## PG 17:0_18:1

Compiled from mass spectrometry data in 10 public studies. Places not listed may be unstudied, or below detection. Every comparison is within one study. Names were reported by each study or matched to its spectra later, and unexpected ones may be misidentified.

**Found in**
* left ventricle (Homo sapiens) | 2 studies
* basal ganglia (Mus musculus) | 2 studies
* cerebellum (Mus musculus) | 2 studies
* cerebral cortex (Mus musculus) | 2 studies
* hippocampus (Mus musculus) | 2 studies
* hypothalamus (Mus musculus) | 2 studies
* medulla (Mus musculus) | 2 studies
* midbrain (Mus musculus) | 2 studies
* olfactory bulb (Mus musculus) | 2 studies
* pons (Mus musculus) | 2 studies
* thalamus (Mus musculus) | 2 studies
* 1771 cells (Canis lupus familiaris) | 1 study
* Angus cells (Canis lupus familiaris) | 1 study
* Bliley cells (Canis lupus familiaris) | 1 study
* C2 cells (Canis lupus familiaris) | 1 study
* CML6M cells (Canis lupus familiaris) | 1 study
* CMT12 cells (Canis lupus familiaris) | 1 study
* CMT27 cells (Canis lupus familiaris) | 1 study
* CTAC cells (Canis lupus familiaris) | 1 study
* D17 cells (Canis lupus familiaris) | 1 study
* Den-HSA cells (Canis lupus familiaris) | 1 study
* Kinsey cells (Canis lupus familiaris) | 1 study
* Moresco cells (Canis lupus familiaris) | 1 study
* Nike cells (Canis lupus familiaris) | 1 study
* OS24 cells (Canis lupus familiaris) | 1 study
* OSA8 cells (Canis lupus familiaris) | 1 study
* PARKS cells (Canis lupus familiaris) | 1 study
* Tyler1 cells (Canis lupus familiaris) | 1 study
* RCC4 cells (Homo sapiens) | 1 study
* feces (Mus musculus) | 1 study
* small intestine (Mus musculus) | 1 study
* lung airways (Mus musculus) | 1 study
* bone marrow-derived macrophages (Mus musculus) | 1 study
* cultured cells (Mycoplasma mycoides) | 1 study

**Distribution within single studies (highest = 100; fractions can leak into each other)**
* Mus musculus: cerebellum 100, midbrain 75, medulla 64, pons 59, down to hippocampus 14

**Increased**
* LPS plus IFNγ vs untreated [bone marrow-derived macrophages from mice]: 6.8× (n=4)

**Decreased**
* hippuric acid pre-treatment vs none, both stimulated with LPS plus IFNγ [bone marrow-derived macrophages from mice]: 1.8× (n=4)

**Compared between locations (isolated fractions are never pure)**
* cerebellum vs cerebral cortex, both 16 weeks old [Mus musculus]: 1.6× higher (n=16)
* cerebellum vs cerebral cortex [brain regions of 92-week-old wild-type C57BL/6N mice]: 2.7× higher (n=16)